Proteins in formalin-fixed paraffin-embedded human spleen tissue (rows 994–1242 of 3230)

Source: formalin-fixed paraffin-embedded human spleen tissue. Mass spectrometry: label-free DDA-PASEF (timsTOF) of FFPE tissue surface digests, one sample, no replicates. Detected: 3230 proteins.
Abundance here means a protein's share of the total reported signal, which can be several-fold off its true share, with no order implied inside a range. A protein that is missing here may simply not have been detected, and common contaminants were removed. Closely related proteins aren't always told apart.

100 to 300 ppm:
gene	description
BARGIN	Bargin
BAZ1B	Tyrosine-protein kinase BAZ1B
CCT6A	T-complex protein 1 subunit zeta
DMAP1	DNA methyltransferase 1-associated protein 1
EPS15L1	Epidermal growth factor receptor substrate 15-like 1
GPX1	Glutathione peroxidase 1
SHTN1	Shootin-1
SMAP2	Stromal membrane-associated protein 2
SNCG	Gamma-synuclein
TUBA4A	Tubulin alpha-4A chain

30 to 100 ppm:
gene name	description
AAK1	AP2-associated protein kinase 1
ACTL6A	Actin-like protein 6A
ACTR1A	Alpha-centractin
ADD3	Gamma-adducin
ADH1A	Alcohol dehydrogenase 1A
AK2	Adenylate kinase 2, mitochondrial
APEH	Acylamino-acid-releasing enzyme
APOB	Apolipoprotein B-100
ARFIP1	Arfaptin-1
ARHGAP9	Rho GTPase-activating protein 9
ARHGEF18	Rho guanine nucleotide exchange factor 18
ARHGEF2	Rho guanine nucleotide exchange factor 2
ASAH1	Acid ceramidase
ASAP1	Arf-GAP with SH3 domain, ANK repeat and PH domain-containing protein 1
B2M	Beta-2-microglobulin
BID	BH3-interacting domain death agonist
BLVRA	Biliverdin reductase A
CARS1	Cysteine--tRNA ligase, cytoplasmic
CBX3	Chromobox protein homolog 3
CCDC124	Coiled-coil domain-containing protein 124
CCDC50	Coiled-coil domain-containing protein 50
CCDC9	Coiled-coil domain-containing protein 9
CDC42EP4	Cdc42 effector protein 4
CEACAM8	Cell adhesion molecule CEACAM8
CKB	Creatine kinase B-type
CLIC2	Chloride intracellular channel protein 2
CLINT1	Clathrin interactor 1
CLIP1	CAP-Gly domain-containing linker protein 1
COL5A2	Collagen alpha-2(V) chain
COX4I1	Cytochrome c oxidase subunit 4 isoform 1, mitochondrial
CPNE1	Copine-1
CRABP1	Cellular retinoic acid-binding protein 1
CRLF3	Cytokine receptor-like factor 3
CST3	Cystatin-C
CTNNBL1	Beta-catenin-like protein 1
CYB5A	Cytochrome b5
CYBA	Cytochrome b-245 light chain
DCPS	m7GpppX diphosphatase
DDX3Y	ATP-dependent RNA helicase DDX3Y
DDX6	Probable ATP-dependent RNA helicase DDX6
DIAPH1	Protein diaphanous homolog 1
DIDO1	Death-inducer obliterator 1
DNAJA2	DnaJ homolog subfamily A member 2
DNAJC8	DnaJ homolog subfamily C member 8
DNM2	Dynamin-2
DOCK2	Dedicator of cytokinesis protein 2
DYNC1LI2	Cytoplasmic dynein 1 light intermediate chain 2
ECPAS	Proteasome adapter and scaffold protein ECM29
EEF1B2	Elongation factor 1-beta
EHBP1L1	EH domain-binding protein 1-like protein 1
EHD3	EH domain-containing protein 3
EIF3D	Eukaryotic translation initiation factor 3 subunit D
EIF3G	Eukaryotic translation initiation factor 3 subunit G
EIF3H	Eukaryotic translation initiation factor 3 subunit H
EIF3J	Eukaryotic translation initiation factor 3 subunit J
EIF4A1	Eukaryotic initiation factor 4A-I
EIF4E	Eukaryotic translation initiation factor 4E
EIF5A2	Eukaryotic translation initiation factor 5A-2
EPX	Eosinophil peroxidase
EXOSC3	Exosome complex component RRP40
F5	Coagulation factor V
FABP3	Fatty acid-binding protein, heart
FAM107B	Protein FAM107B
FAM98B	Protein FAM98B
FCGR3A	Low affinity immunoglobulin gamma Fc region receptor III-A
FKBP4	Peptidyl-prolyl cis-trans isomerase FKBP4
FLOT1	Flotillin-1
FYTTD1	UAP56-interacting factor
GALT	Galactose-1-phosphate uridylyltransferase
GATAD2B	Transcriptional repressor p66-beta
GIMAP1	GTPase IMAP family member 1
GIT2	ARF GTPase-activating protein GIT2
GLRX3	Glutaredoxin-3
GLYR1	Cytokine-like nuclear factor N-PAC
GNS	N-acetylglucosamine-6-sulfatase
GORASP2	Golgi reassembly-stacking protein 2
GRHPR	Glyoxylate reductase/hydroxypyruvate reductase
GYPA	Glycophorin-A
HADHA	Trifunctional enzyme subunit alpha, mitochondrial
HBG1	Hemoglobin subunit gamma-1
HDAC1	Histone deacetylase 1
HDGFL2	Hepatoma-derived growth factor-related protein 2
HEBP1	Heme-binding protein 1
HLA-C	HLA class I histocompatibility antigen, C alpha chain
HMGB3	High mobility group protein B3
HMGN5	High mobility group nucleosome-binding domain-containing protein 5
HRG	Histidine-rich glycoprotein
HSP90AA5P	Putative heat shock protein HSP 90-alpha A5
IGHV1-18	Immunoglobulin heavy variable 1-18
ILF2	Interleukin enhancer-binding factor 2
IMMT	MICOS complex subunit MIC60
IMPA1	Inositol monophosphatase 1
IRF2BP2	Interferon regulatory factor 2-binding protein 2
ISYNA1	Inositol-3-phosphate synthase 1
ITGA6	Integrin alpha-6
ITGB4	Integrin beta-4
KARS1	Lysine--tRNA ligase
KDM3B	Lysine-specific demethylase 3B
KIF5A	Kinesin heavy chain isoform 5A
KNG1	Kininogen-1
LARP1	La-related protein 1
LEMD3	Inner nuclear membrane protein Man1
LILRB1	Leukocyte immunoglobulin-like receptor subfamily B member 1
LIPA	Lysosomal acid lipase/cholesteryl ester hydrolase
LRRFIP2	Leucine-rich repeat flightless-interacting protein 2
LYN	Tyrosine-protein kinase Lyn
MACF1	Microtubule-actin cross-linking factor 1, isoforms 1/2/3/4/5
MACROH2A2	Core histone macro-H2A.2
MAPK3	Mitogen-activated protein kinase 3
MARCKSL1	MARCKS-related protein
MAT2A	S-adenosylmethionine synthase isoform type-2
MIDEAS	Mitotic deacetylase-associated SANT domain protein
MPI	Mannose-6-phosphate isomerase
MS4A1	B-lymphocyte antigen CD20
MYH2	Myosin-2
MYO1F	Unconventional myosin-If
NAP1L1	Nucleosome assembly protein 1-like 1
NARS1	Asparagine--tRNA ligase, cytoplasmic
NCF1	Neutrophil cytosol factor 1
NCF1B	Putative neutrophil cytosol factor 1B
NCF1C	Putative neutrophil cytosol factor 1C
NCOA5	Nuclear receptor coactivator 5
NCOR1	Nuclear receptor corepressor 1
NDUFA2	NADH dehydrogenase [ubiquinone] 1 alpha subcomplex subunit 2
NELFA	Negative elongation factor A
NELFE	Negative elongation factor E
NFATC2	Nuclear factor of activated T-cells, cytoplasmic 2
NFYA	Nuclear transcription factor Y subunit alpha
NHP2	H/ACA ribonucleoprotein complex subunit 2
NMT1	Glycylpeptide N-tetradecanoyltransferase 1
NOP2	28S rRNA (cytosine(4447)-C(5))-methyltransferase
NOS3	Nitric oxide synthase 3
NSF	Vesicle-fusing ATPase
NSUN2	RNA cytosine C(5)-methyltransferase NSUN2
OGN	Mimecan
OSBP	Oxysterol-binding protein 1
PABPC1L	Polyadenylate-binding protein 1-like
PAICS	Bifunctional phosphoribosylaminoimidazole carboxylase/phosphoribosylaminoimidazole succinocarboxamide synthetase
PAK1	Serine/threonine-protein kinase PAK 1
PAK3	Serine/threonine-protein kinase PAK 3
PALM	Paralemmin-1
PCNP	PEST proteolytic signal-containing nuclear protein
PDCD5	Programmed cell death protein 5
PDS5A	Sister chromatid cohesion protein PDS5 homolog A
PECAM1	Platelet endothelial cell adhesion molecule
PGRMC2	Membrane-associated progesterone receptor component 2
PHPT1	14 kDa phosphohistidine phosphatase
PIN1	Peptidyl-prolyl cis-trans isomerase NIMA-interacting 1
PIP4K2B	Phosphatidylinositol 5-phosphate 4-kinase type-2 beta
PITPNM3	Membrane-associated phosphatidylinositol transfer protein 3
PLBD1	Phospholipase B-like 1
PLD3	5'-3' exonuclease PLD3
POLR2A	DNA-directed RNA polymerase II subunit RPB1
PPA1	Inorganic pyrophosphatase
PPFIA1	Liprin-alpha-1
PPM1G	Protein phosphatase 1G
PPP1CB	Serine/threonine-protein phosphatase PP1-beta catalytic subunit
PPP1R9B	Neurabin-2
PPP6R1	Serine/threonine-protein phosphatase 6 regulatory subunit 1
PRKCA	Protein kinase C alpha type
PRRC2A	Protein PRRC2A
PSMC1	26S proteasome regulatory subunit 4
PSMD3	26S proteasome non-ATPase regulatory subunit 3
PSMD5	26S proteasome non-ATPase regulatory subunit 5
PTBP3	Polypyrimidine tract-binding protein 3
PTPN11	Tyrosine-protein phosphatase non-receptor type 11
PTPN12	Tyrosine-protein phosphatase non-receptor type 12
PTPRJ	Receptor-type tyrosine-protein phosphatase eta
RAB1B	Ras-related protein Rab-1B
RAB1C	Putative Ras-related protein Rab-1C
RAB6A	Ras-related protein Rab-6A
RANBP1	Ran-specific GTPase-activating protein
RANBP2	E3 SUMO-protein ligase RanBP2
RAPH1	Ras-associated and pleckstrin homology domains-containing protein 1
RARS1	Arginine--tRNA ligase, cytoplasmic
RBBP4	Histone-binding protein RBBP4
RBM12	RNA-binding protein 12
RBM15	RNA-binding protein 15
RBM5	RNA-binding protein 5
REEP5	Receptor expression-enhancing protein 5
RFTN1	Raftlin
RNF40	E3 ubiquitin-protein ligase BRE1B
RNH1	Ribonuclease inhibitor
ROCK1	Rho-associated protein kinase 1
ROCK2	Rho-associated protein kinase 2
RPA1	Replication protein A 70 kDa DNA-binding subunit
RPA2	Replication protein A 32 kDa subunit
RPRD1B	Regulation of nuclear pre-mRNA domain-containing protein 1B
RPRD2	Regulation of nuclear pre-mRNA domain-containing protein 2
RPS12	Small ribosomal subunit protein eS12
RPS27	Small ribosomal subunit protein eS27
RUVBL1	RuvB-like 1
S100A11	Protein S100-A11
S100A4	Protein S100-A4
SCAMP1	Secretory carrier-associated membrane protein 1
SCAMP2	Secretory carrier-associated membrane protein 2
SCARB2	Lysosome membrane protein 2
SEC13	Protein SEC13 homolog
SEC22B	Vesicle-trafficking protein SEC22b
SEC24C	Protein transport protein Sec24C
SELENOH	Selenoprotein H
SEPHS1	Selenide, water dikinase 1
SEPTIN4	Septin-4
SH3GL1	Endophilin-A2
SMARCC1	SWI/SNF complex subunit SMARCC1
SNAPIN	SNARE-associated protein Snapin
SNRNP27	U4/U6.U5 small nuclear ribonucleoprotein 27 kDa protein
SNRPE	Small nuclear ribonucleoprotein E
SOD2	Superoxide dismutase [Mn], mitochondrial
SP100	Nuclear autoantigen Sp-100
SPAG9	C-Jun-amino-terminal kinase-interacting protein 4
SRI	Sorcin
STK4	Serine/threonine-protein kinase 4
STRAP	Serine-threonine kinase receptor-associated protein
SULT1A3	Sulfotransferase 1A3
SULT1A4	Sulfotransferase 1A4
SUN1	SUN domain-containing protein 1
TAF3	Transcription initiation factor TFIID subunit 3
TCEA1	Transcription elongation factor A protein 1
TGFB1I1	Transforming growth factor beta-1-induced transcript 1 protein
TGM2	Protein-glutamine gamma-glutamyltransferase 2
TOMM22	Mitochondrial import receptor subunit TOM22 homolog
TOP1	DNA topoisomerase 1
TP53RK	EKC/KEOPS complex subunit TP53RK
TPD52	Tumor protein D52
TPP2	Tripeptidyl-peptidase 2
TRA2B	Transformer-2 protein homolog beta
TSC22D4	TSC22 domain family protein 4
TUBB4B	Tubulin beta-4B chain
UGGT1	UDP-glucose:glycoprotein glucosyltransferase 1
UQCRB	Cytochrome b-c1 complex subunit 7
USO1	General vesicular transport factor p115
VAMP2	Vesicle-associated membrane protein 2
VAMP3	Vesicle-associated membrane protein 3
VPS35	Vacuolar protein sorting-associated protein 35
VPS4B	Vacuolar protein sorting-associated protein 4B
YAP1	Transcriptional coactivator YAP1
ZNF512	Zinc finger protein 512
ZRANB2	Zinc finger Ran-binding domain-containing protein 2